**Probable chemotaxis transducer (PA1608), Pseudomonas aeruginosa**

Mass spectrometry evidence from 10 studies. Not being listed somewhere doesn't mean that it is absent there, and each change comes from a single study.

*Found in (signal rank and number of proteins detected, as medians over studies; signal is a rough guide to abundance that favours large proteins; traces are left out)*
• cultured cells (Pseudomonas aeruginosa with Pseudomonas phage WCHPA-P1)  no. 460 of 3400 (1 study)
• cultured cells (Pseudomonas aeruginosa with Pseudomonas phage phiKZ)  no. 590 of 3300 (1 study)
• cultured cells  no. 1200 of 3100 (8 studies, middle half 950 to 2100)
• intracellular in epithelial cells (Pseudomonas aeruginosa with Homo sapiens)  no. 2900 of 4200 (1 study)

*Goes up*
• Pseudomonas aeruginosa clinical isolate LESB58 grown in cation-adjusted Mueller-Hinton broth | carbenicillin (4 h) vs untreated 4 h control | 1.7x (n=4)
• Pseudomonas aeruginosa cultured in LB medium to early stationary phase | oxaborole-resistant mutant 5 vs wild type | 1.9x (n=4)
• Pseudomonas aeruginosa cultured in LB medium to early stationary phase | oxaborole-resistant mutant 10 vs wild type | 2.7x (n=4)
• Pseudomonas aeruginosa cultured in LB medium to early stationary phase | oxaborole-resistant mutant 11 vs wild type | 3.1x (n=4)

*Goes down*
• Pseudomonas aeruginosa PAO1 cells | 10 µM D3 vs DMSO | 1.7x (n=4)